# DPM3 – Dolichol-phosphate mannosyltransferase subunit 3, Bos taurus

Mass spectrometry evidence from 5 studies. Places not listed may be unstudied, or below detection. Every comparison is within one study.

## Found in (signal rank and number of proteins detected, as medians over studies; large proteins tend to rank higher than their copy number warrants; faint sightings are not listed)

* cumulus cells  #660 of 2100 (1 study)
* endometrial epithelial cells  #990 of 1700 (1 study)
* 4-6 cell embryo  #990 of 1600 (1 study)
* embryo  #1100 of 1700 (1 study)
* 8-12 cell embryo  #1100 of 1600 (1 study)
* testis  #2500 of 4400 (1 study)